**Plasma metabolites in calorie-restricted rhesus macaques 14 days after SIV infection versus before (positive mode)**

Adult rhesus macaques were kept on a diet cut to about 70% of their usual intake for four months, then infected intravenously with a barcoded SIVmac239 virus. Plasma from day 14 of infection, before antiretroviral therapy, was compared with plasma from the same restricted animals before infection, using reversed-phase LC-MS in positive mode.

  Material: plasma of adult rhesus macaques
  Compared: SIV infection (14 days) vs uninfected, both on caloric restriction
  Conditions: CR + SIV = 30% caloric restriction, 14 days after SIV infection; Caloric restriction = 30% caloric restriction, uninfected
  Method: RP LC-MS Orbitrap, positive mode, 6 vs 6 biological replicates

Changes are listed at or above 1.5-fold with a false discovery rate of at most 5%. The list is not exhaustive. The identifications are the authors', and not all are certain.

Of 54 compounds tested, 7 were higher and 2 lower in “CR + SIV” than in “Caloric restriction”.

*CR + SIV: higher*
  Palmitoyl serine — 11x, 6/6 agree
  Elaidic acid — 3.1x, 6/6 agree
  Kynurenine — 2.8x, 6/6 agree
  Linoleic acid — 2.7x, 6/6 agree
  gamma-Linolenic acid or alpha-Linolenic acid — 2.2x, 6/6 agree
  Spermidine — 2x, 6/6 agree
  4-Acetamidobutanoic acid — 1.8x, 6/6 agree

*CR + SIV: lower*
  Citrulline — 4.9x, 6/6 agree
  Guanidoacetic acid — 2.2x, 6/6 agree

As in acute SIV infection generally, kynurenine rises, a sign of tryptophan breakdown by interferon-induced indoleamine 2,3-dioxygenase, while citrulline, which reflects enterocyte mass, drops nearly five-fold. Several free fatty acids (elaidic, linoleic and linolenic acid) also go up, which may reflect increased fat mobilization during illness.